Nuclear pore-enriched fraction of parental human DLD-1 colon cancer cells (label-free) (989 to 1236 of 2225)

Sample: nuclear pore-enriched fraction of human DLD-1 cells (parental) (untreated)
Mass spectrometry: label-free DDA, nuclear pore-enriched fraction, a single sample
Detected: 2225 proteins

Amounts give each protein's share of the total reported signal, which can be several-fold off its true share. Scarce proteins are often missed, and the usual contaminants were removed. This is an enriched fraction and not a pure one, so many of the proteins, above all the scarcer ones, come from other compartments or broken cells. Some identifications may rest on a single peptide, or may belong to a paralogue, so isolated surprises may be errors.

VPS72 – Vacuolar protein sorting-associated protein 72 homolog [Q15906] [53 ppm]
PPWD1 – Peptidylprolyl isomerase domain and WD repeat-containing protein 1 [Q96BP3] [53 ppm]
SMARCAL1 – SWI/SNF-related matrix-associated actin-dependent regulator of chromatin subfamily A-like protein 1 [Q9NZC9] [53 ppm]
PLAUR – Urokinase plasminogen activator surface receptor [Q03405] [53 ppm]
S100A10 – Protein S100-A10 [P60903] [53 ppm]
TRA2A – Transformer-2 protein homolog alpha [Q13595] [52 ppm]
PRDX2 – Peroxiredoxin-2 [P32119] [52 ppm]
KPNA2 – Importin subunit alpha-1 [P52292] [52 ppm]
RPL18 – Large ribosomal subunit protein eL18 [Q07020] [52 ppm]
SCRIB – Protein scribble homolog [Q14160] [52 ppm]
PPP1R12C – Protein phosphatase 1 regulatory subunit 12C [Q9BZL4] [52 ppm]
CSNK1A1 – Casein kinase I isoform alpha [P48729] [51 ppm]
PRRC2A – Protein PRRC2A [P48634] [51 ppm]
SMPDL3B – Acid sphingomyelinase-like phosphodiesterase 3b [Q92485] [51 ppm]
PAXBP1 – PAX3- and PAX7-binding protein 1 [Q9Y5B6] [51 ppm]
MRGBP – MRG/MORF4L-binding protein [Q9NV56] [51 ppm]
SLC12A2 – Solute carrier family 12 member 2 [P55011] [51 ppm]
KIF20B – Kinesin-like protein KIF20B [Q96Q89] [50 ppm]
NOC2L – Nucleolar complex protein 2 homolog [Q9Y3T9] [50 ppm]
EIF3D – Eukaryotic translation initiation factor 3 subunit D [O15371] [50 ppm]
GSK3B – Glycogen synthase kinase-3 beta [P49841] [50 ppm]
RPS5 – Small ribosomal subunit protein uS7 [P46782] [50 ppm]
SUV39H2 – Histone-lysine N-methyltransferase SUV39H2 [Q9H5I1] [49 ppm]
MSH3 – DNA mismatch repair protein Msh3 [P20585] [49 ppm]
KLF5 – Krueppel-like factor 5 [Q13887] [49 ppm]
PDLIM2 – PDZ and LIM domain protein 2 [Q96JY6] [49 ppm]
ELAVL1 – ELAV-like protein 1 [Q15717] [49 ppm]
SEMA3B – Semaphorin-3B [Q13214] [49 ppm]
RNF2 – E3 ubiquitin-protein ligase RING2 [Q99496] [49 ppm]
CEBPB – CCAAT/enhancer-binding protein beta [P17676] [48 ppm]
SHKBP1 – SH3KBP1-binding protein 1 [Q8TBC3] [48 ppm]
ZNF326 – DBIRD complex subunit ZNF326 [Q5BKZ1] [48 ppm]
PABPC1 – Polyadenylate-binding protein 1 [P11940] [48 ppm]
NFIC – Nuclear factor 1 C-type [P08651] [48 ppm]
NELFE – Negative elongation factor E [P18615] [48 ppm]
EPC2 – Enhancer of polycomb homolog 2 [Q52LR7] [48 ppm]
RPL9 – Large ribosomal subunit protein uL6 [P32969] [48 ppm]
TRMT61A – tRNA (adenine(58)-N(1))-methyltransferase catalytic subunit TRMT61A [Q96FX7] [48 ppm]
CEMIP – Cell migration-inducing and hyaluronan-binding protein [Q8WUJ3] [47 ppm]
ACAA1 – 3-ketoacyl-CoA thiolase, peroxisomal [P09110] [47 ppm]
HSDL2 – Hydroxysteroid dehydrogenase-like protein 2 [Q6YN16] [47 ppm]
DHX57 – Putative ATP-dependent RNA helicase DHX57 [Q6P158] [47 ppm]
PCBP2 – Poly(rC)-binding protein 2 [Q15366] [47 ppm]
DTD1 – D-aminoacyl-tRNA deacylase 1 [Q8TEA8] [47 ppm]
PPP1CA – Serine/threonine-protein phosphatase PP1-alpha catalytic subunit [P62136] [47 ppm]
DOCK7 – Dedicator of cytokinesis protein 7 [Q96N67] [47 ppm]
CNN2 – Calponin-2 [Q99439] [47 ppm]
ABI2 – Abl interactor 2 [Q9NYB9] [46 ppm]
L3MBTL3 – Lethal(3)malignant brain tumor-like protein 3 [Q96JM7] [46 ppm]
PDIA3 – Protein disulfide-isomerase A3 [P30101] [46 ppm]
ZNF609 – Zinc finger protein 609 [O15014] [46 ppm]
UTP3 – Something about silencing protein 10 [Q9NQZ2] [46 ppm]
SLU7 – Pre-mRNA-splicing factor SLU7 [O95391] [46 ppm]
CDC42 – Cell division control protein 42 homolog [P60953] [46 ppm]
SMN1 – Survival motor neuron protein [Q16637] [46 ppm]
EIF4A1 – Eukaryotic initiation factor 4A-I [P60842] [46 ppm]
SF3A2 – Splicing factor 3A subunit 2 [Q15428] [46 ppm]
PYM1 – Partner of Y14 and mago [Q9BRP8] [46 ppm]
YBX1 – Y-box-binding protein 1 [P67809] [46 ppm]
RBMXL1 – RNA binding motif protein, X-linked-like-1 [Q96E39] [45 ppm]
TENT4B – Terminal nucleotidyltransferase 4B [Q8NDF8] [45 ppm]
GPC1 – Glypican-1 [P35052] [45 ppm]
DDB2 – DNA damage-binding protein 2 [Q92466] [45 ppm]
POLR1E – DNA-directed RNA polymerase I subunit RPA49 [Q9GZS1] [45 ppm]
DTX3L – E3 ubiquitin-protein ligase DTX3L [Q8TDB6] [45 ppm]
NRF1 – Nuclear respiratory factor 1 [Q16656] [45 ppm]
HMMR – Hyaluronan mediated motility receptor [O75330] [45 ppm]
ARL6IP4 – ADP-ribosylation factor-like protein 6-interacting protein 4 [Q66PJ3] [44 ppm]
HIP1R – Huntingtin-interacting protein 1-related protein [O75146] [44 ppm]
MYO5B – Unconventional myosin-Vb [Q9ULV0] [44 ppm]
ZC3H18 – Zinc finger CCCH domain-containing protein 18 [Q86VM9] [44 ppm]
RPS27A – Ubiquitin-ribosomal protein eS31 fusion protein [P62979] [44 ppm]
SPATS2L – SPATS2-like protein [Q9NUQ6] [44 ppm]
CXXC1 – CXXC-type zinc finger protein 1 [Q9P0U4] [44 ppm]
MED23 – Mediator of RNA polymerase II transcription subunit 23 [Q9ULK4] [44 ppm]
NPM3 – Nucleoplasmin-3 [O75607] [44 ppm]
CCNT1 – Cyclin-T1 [O60563] [44 ppm]
HELLS – Lymphoid-specific helicase [Q9NRZ9] [44 ppm]
MEN1 – Menin [O00255] [44 ppm]
CALD1 – Caldesmon [Q05682] [44 ppm]
SAP130 – Histone deacetylase complex subunit SAP130 [Q9H0E3] [44 ppm]
TBL1XR1 – F-box-like/WD repeat-containing protein TBL1XR1 [Q9BZK7] [43 ppm]
MED25 – Mediator of RNA polymerase II transcription subunit 25 [Q71SY5] [43 ppm]
CLTA – Clathrin light chain A [P09496] [43 ppm]
RPL28 – Large ribosomal subunit protein eL28 [P46779] [43 ppm]
CBX2 – Chromobox protein homolog 2 [Q14781] [43 ppm]
MEAF6 – Chromatin modification-related protein MEAF6 [Q9HAF1] [43 ppm]
NSMCE4A – Non-structural maintenance of chromosomes element 4 homolog A [Q9NXX6] [43 ppm]
VDAC3 – Non-selective voltage-gated ion channel VDAC3 [Q9Y277] [42 ppm]
SRSF2 – Serine/arginine-rich splicing factor 2 [Q01130] [42 ppm]
BRAP – BRCA1-associated protein [Q7Z569] [42 ppm]
PARD3 – Partitioning defective 3 homolog [Q8TEW0] [42 ppm]
SRPK1 – SRSF protein kinase 1 [Q96SB4] [42 ppm]
PFN1 – Profilin-1 [P07737] [42 ppm]
RPS23 – Small ribosomal subunit protein uS12 [P62266] [42 ppm]
G3BP2 – Ras GTPase-activating protein-binding protein 2 [Q9UN86] [42 ppm]
ELOA – Elongin-A [Q14241] [42 ppm]
CYFIP1 – Cytoplasmic FMR1-interacting protein 1 [Q7L576] [41 ppm]
LGALS3BP – Galectin-3-binding protein [Q08380] [41 ppm]
MLF2 – Myeloid leukemia factor 2 [Q15773] [41 ppm]
TBC1D10B – TBC1 domain family member 10B [Q4KMP7] [41 ppm]
GIPC1 – PDZ domain-containing protein GIPC1 [O14908] [41 ppm]
EIF5A – Eukaryotic translation initiation factor 5A-1 [P63241] [41 ppm]
BCL7C – B-cell CLL/lymphoma 7 protein family member C [Q8WUZ0] [41 ppm]
BICRA – BRD4-interacting chromatin-remodeling complex-associated protein [Q9NZM4] [41 ppm]
PPFIA1 – Liprin-alpha-1 [Q13136] [41 ppm]
LEO1 – RNA polymerase-associated protein LEO1 [Q8WVC0] [41 ppm]
BCCIP – BRCA2 and CDKN1A-interacting protein [Q9P287] [40 ppm]
COBL – Protein cordon-bleu [O75128] [40 ppm]
RBM12B – RNA-binding protein 12B [Q8IXT5] [40 ppm]
SHOC2 – Leucine-rich repeat protein SHOC-2 [Q9UQ13] [40 ppm]
TNC – Tenascin [P24821] [40 ppm]
MED19 – Mediator of RNA polymerase II transcription subunit 19 [A0JLT2] [40 ppm]
RPL22 – Large ribosomal subunit protein eL22 [P35268] [40 ppm]
FTSJ3 – pre-rRNA 2'-O-ribose RNA methyltransferase FTSJ3 [Q8IY81] [39 ppm]
F11R – Junctional adhesion molecule A [Q9Y624] [39 ppm]
ZNF318 – Zinc finger protein 318 [Q5VUA4] [39 ppm]
ANLN – Anillin [Q9NQW6] [39 ppm]
RPS21 – Small ribosomal subunit protein eS21 [P63220] [39 ppm]
RPL30 – Large ribosomal subunit protein eL30 [P62888] [39 ppm]
EEFSEC – Selenocysteine-specific elongation factor [P57772] [39 ppm]
RPS11 – Small ribosomal subunit protein uS17 [P62280] [39 ppm]
CDC73 – Parafibromin [Q6P1J9] [38 ppm]
ITGB5 – Integrin beta-5 [P18084] [38 ppm]
THBS1 – Thrombospondin-1 [P07996] [38 ppm]
PHF2 – Lysine-specific demethylase PHF2 [O75151] [38 ppm]
PATZ1 – POZ-, AT hook-, and zinc finger-containing protein 1 [Q9HBE1] [38 ppm]
PRC1 – Protein regulator of cytokinesis 1 [O43663] [38 ppm]
DLG5 – Disks large homolog 5 [Q8TDM6] [38 ppm]
CAAP1 – Caspase activity and apoptosis inhibitor 1 [Q9H8G2] [38 ppm]
YTHDF1 – YTH domain-containing family protein 1 [Q9BYJ9] [38 ppm]
QSOX1 – Sulfhydryl oxidase 1 [O00391] [37 ppm]
FAM83D – Protein FAM83D [Q9H4H8] [37 ppm]
SORBS1 – Sorbin and SH3 domain-containing protein 1 [Q9BX66] [37 ppm]
PARD6B – Partitioning defective 6 homolog beta [Q9BYG5] [37 ppm]
MYO5A – Unconventional myosin-Va [Q9Y4I1] [37 ppm]
LYN – Tyrosine-protein kinase Lyn [P07948] [37 ppm]
ETF1 – Eukaryotic peptide chain release factor subunit 1 [P62495] [37 ppm]
MAD1L1 – Mitotic spindle assembly checkpoint protein MAD1 [Q9Y6D9] [37 ppm]
BRPF1 – Peregrin [P55201] [37 ppm]
SARNP – SAP domain-containing ribonucleoprotein [P82979] [36 ppm]
ZNF516 – Zinc finger protein 516 [Q92618] [36 ppm]
PPIL4 – Peptidyl-prolyl cis-trans isomerase-like 4 [Q8WUA2] [36 ppm]
CABIN1 – Calcineurin-binding protein cabin-1 [Q9Y6J0] [36 ppm]
ZNF217 – Zinc finger protein 217 [O75362] [36 ppm]
ATP6V1B2 – V-type proton ATPase subunit B, brain isoform [P21281] [36 ppm]
SUMO2 – Small ubiquitin-related modifier 2 [P61956] [36 ppm]
ERLIN2 – Erlin-2 [O94905] [36 ppm]
ACTR1A – Alpha-centractin [P61163] [36 ppm]
NCAPH – Condensin complex subunit 2 [Q15003] [36 ppm]
NCOA6 – Nuclear receptor coactivator 6 [Q14686] [36 ppm]
WDR24 – GATOR2 complex protein WDR24 [Q96S15] [36 ppm]
CXADR – Coxsackievirus and adenovirus receptor [P78310] [36 ppm]
HSD17B8 – (3R)-3-hydroxyacyl-CoA dehydrogenase [Q92506] [35 ppm]
RPS24 – Small ribosomal subunit protein eS24 [P62847] [35 ppm]
H1-3 – Histone H1.3 [P16402] [35 ppm]
LSM14A – Protein LSM14 homolog A [Q8ND56] [35 ppm]
LIN7C – Protein lin-7 homolog C [Q9NUP9] [35 ppm]
PODXL – Podocalyxin [O00592] [35 ppm]
TBL2 – Transducin beta-like protein 2 [Q9Y4P3] [35 ppm]
CENPB – Major centromere autoantigen B [P07199] [35 ppm]
NOL7 – U3 small nucleolar RNA-associated protein NOL7 [Q9UMY1] [35 ppm]
DIS3 – Exosome complex exonuclease RRP44 [Q9Y2L1] [35 ppm]
VARS1 – Valine--tRNA ligase [P26640] [35 ppm]
HMGA2 – High mobility group protein HMGI-C [P52926] [35 ppm]
MCRS1 – Microspherule protein 1 [Q96EZ8] [34 ppm]
FHL2 – Four and a half LIM domains protein 2 [Q14192] [34 ppm]
UGP2 – UTP--glucose-1-phosphate uridylyltransferase [Q16851] [34 ppm]
CASK – Peripheral plasma membrane protein CASK [O14936] [34 ppm]
CPVL – Probable serine carboxypeptidase CPVL [Q9H3G5] [34 ppm]
EEF1A2 – Elongation factor 1-alpha 2 [Q05639] [34 ppm]
ZHX1 – Zinc fingers and homeoboxes protein 1 [Q9UKY1] [34 ppm]
WWP2 – NEDD4-like E3 ubiquitin-protein ligase WWP2 [O00308] [34 ppm]
ARID1B – AT-rich interactive domain-containing protein 1B [Q8NFD5] [34 ppm]
SPTY2D1 – Protein SPT2 homolog [Q68D10] [34 ppm]
SHROOM3 – Protein Shroom3 [Q8TF72] [34 ppm]
FMNL2 – Formin-like protein 2 [Q96PY5] [33 ppm]
TAF10 – Transcription initiation factor TFIID subunit 10 [Q12962] [33 ppm]
HSPE1 – 10 kDa heat shock protein, mitochondrial [P61604] [33 ppm]
TRMT6 – tRNA (adenine(58)-N(1))-methyltransferase non-catalytic subunit TRM6 [Q9UJA5] [33 ppm]
SIRT6 – NAD-dependent protein deacylase sirtuin-6 [Q8N6T7] [33 ppm]
NAP1L1 – Nucleosome assembly protein 1-like 1 [P55209] [33 ppm]
STAU1 – Double-stranded RNA-binding protein Staufen homolog 1 [O95793] [33 ppm]
WRAP53 – Telomerase Cajal body protein 1 [Q9BUR4] [33 ppm]
RAD18 – E3 ubiquitin-protein ligase RAD18 [Q9NS91] [33 ppm]
POLR2A – DNA-directed RNA polymerase II subunit RPB1 [ENSG00000181222] [33 ppm]
PICALM – Phosphatidylinositol-binding clathrin assembly protein [Q13492] [33 ppm]
JUN – Transcription factor Jun [P05412] [33 ppm]
APP – Amyloid-beta precursor protein [P05067] [33 ppm]
CCT8 – T-complex protein 1 subunit theta [P50990] [33 ppm]
RPS28 – Small ribosomal subunit protein eS28 [P62857] [33 ppm]
SATB2 – DNA-binding protein SATB2 [Q9UPW6] [33 ppm]
PSMD7 – 26S proteasome non-ATPase regulatory subunit 7 [P51665] [32 ppm]
MTCL1 – Microtubule cross-linking factor 1 [Q9Y4B5] [32 ppm]
CBX4 – E3 SUMO-protein ligase CBX4 [O00257] [32 ppm]
SSR4 – Translocon-associated protein subunit delta [P51571] [32 ppm]
DHX16 – Pre-mRNA-splicing factor ATP-dependent RNA helicase DHX16 [O60231] [32 ppm]
CCT3 – T-complex protein 1 subunit gamma [P49368] [31 ppm]
GATA6 – Transcription factor GATA-6 [Q92908] [31 ppm]
NXT1 – NTF2-related export protein 1 [Q9UKK6] [31 ppm]
HNRNPF – Heterogeneous nuclear ribonucleoprotein F [P52597] [31 ppm]
CUL3 – Cullin-3 [Q13618] [31 ppm]
NOSIP – Nitric oxide synthase-interacting protein [Q9Y314] [31 ppm]
G3BP1 – Ras GTPase-activating protein-binding protein 1 [Q13283] [31 ppm]
HNRNPH1 – Heterogeneous nuclear ribonucleoprotein H [P31943] [31 ppm]
ERH – Enhancer of rudimentary homolog [P84090] [31 ppm]
KLHDC4 – Kelch domain-containing protein 4 [Q8TBB5] [31 ppm]
JMJD1C – Probable JmjC domain-containing histone demethylation protein 2C [Q15652] [31 ppm]
DHX8 – ATP-dependent RNA helicase DHX8 [Q14562] [30 ppm]
EIF3I – Eukaryotic translation initiation factor 3 subunit I [Q13347] [30 ppm]
WDR6 – tRNA (34-2'-O)-methyltransferase regulator WDR6 [Q9NNW5] [30 ppm]
TAF2 – Transcription initiation factor TFIID subunit 2 [Q6P1X5] [30 ppm]
DYNC1LI1 – Cytoplasmic dynein 1 light intermediate chain 1 [Q9Y6G9] [30 ppm]
RPL7A – Large ribosomal subunit protein eL8 [P62424] [30 ppm]
ATP6V0A1 – V-type proton ATPase 116 kDa subunit a 1 [Q93050] [30 ppm]
PTPN6 – Tyrosine-protein phosphatase non-receptor type 6 [P29350] [30 ppm]
KANSL1 – KAT8 regulatory NSL complex subunit 1 [Q7Z3B3] [30 ppm]
ZBTB7A – Zinc finger and BTB domain-containing protein 7A [O95365] [30 ppm]
PAXIP1 – PAX-interacting protein 1 [Q6ZW49] [30 ppm]
CS – Citrate synthase, mitochondrial [O75390] [30 ppm]
HNRNPH3 – Heterogeneous nuclear ribonucleoprotein H3 [P31942] [30 ppm]
BBX – HMG box transcription factor BBX [Q8WY36] [30 ppm]
ARPC3 – Actin-related protein 2/3 complex subunit 3 [O15145] [29 ppm]
SH3PXD2B – SH3 and PX domain-containing protein 2B [A1X283] [29 ppm]
TCF20 – Transcription factor 20 [Q9UGU0] [29 ppm]
SP1 – Transcription factor Sp1 [P08047] [29 ppm]
BCL7B – B-cell CLL/lymphoma 7 protein family member B [Q9BQE9] [29 ppm]
CDK9 – Cyclin-dependent kinase 9 [P50750] [29 ppm]
MED29 – Mediator of RNA polymerase II transcription subunit 29 [Q9NX70] [29 ppm]
SRP14 – Signal recognition particle 14 kDa protein [P37108] [29 ppm]
POLR1H – DNA-directed RNA polymerase I subunit RPA12 [Q9P1U0] [29 ppm]
RPS16 – Small ribosomal subunit protein uS9 [P62249] [29 ppm]
ARPC4 – Actin-related protein 2/3 complex subunit 4 [P59998] [29 ppm]
ELOC – Elongin-C [Q15369] [29 ppm]
ING5 – Inhibitor of growth protein 5 [Q8WYH8] [29 ppm]
ACAT1 – Acetyl-CoA acetyltransferase, mitochondrial [P24752] [28 ppm]
BCL7A – B-cell CLL/lymphoma 7 protein family member A [Q4VC05] [28 ppm]
PPIF – Peptidyl-prolyl cis-trans isomerase F, mitochondrial [P30405] [28 ppm]
TADA2B – Transcriptional adapter 2-beta [Q86TJ2] [28 ppm]
OGT – UDP-N-acetylglucosamine--peptide N-acetylglucosaminyltransferase 110 kDa subunit [O15294] [28 ppm]
ALKBH5 – RNA demethylase ALKBH5 [Q6P6C2] [28 ppm]
BANP – Protein BANP [Q8N9N5] [28 ppm]
BRCC3 – Lys-63-specific deubiquitinase BRCC36 [P46736] [28 ppm]
CCDC50 – Coiled-coil domain-containing protein 50 [Q8IVM0] [28 ppm]
LARS1 – Leucine--tRNA ligase, cytoplasmic [Q9P2J5] [27 ppm]
EMD – Emerin [P50402] [27 ppm]
MED20 – Mediator of RNA polymerase II transcription subunit 20 [Q9H944] [27 ppm]
EMSY – BRCA2-interacting transcriptional repressor EMSY [Q7Z589] [27 ppm]